# Threonic acid lactone

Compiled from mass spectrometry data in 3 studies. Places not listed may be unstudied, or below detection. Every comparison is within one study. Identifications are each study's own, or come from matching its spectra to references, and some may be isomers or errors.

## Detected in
seed (Lens culinaris) — 1 study
leaf (Panicum maximum) — 1 study
seed (Vigna unguiculata) — 1 study

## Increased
germinated 24 h (30 °C, 6 h light, 110% water) vs soaked 5 h [seeds of cowpea (Vigna unguiculata)]: 43x (n=3)
35 °C vs 25 °C germination, both dark and 80% water [seeds of cowpea (Vigna unguiculata)]: 2.3x (n=3)
early imbibition at 25°C (12 h) vs dry seeds [seeds of Lens culinaris cv. Anicia]: 5x (n=3)
late (24 h) vs early (12 h) imbibition at 25°C [seeds of Lens culinaris cv. Anicia]: 4.6x (n=3)
early imbibition at 30°C (8 h) vs dry seeds [seeds of Lens culinaris cv. Anicia]: 11x (n=3)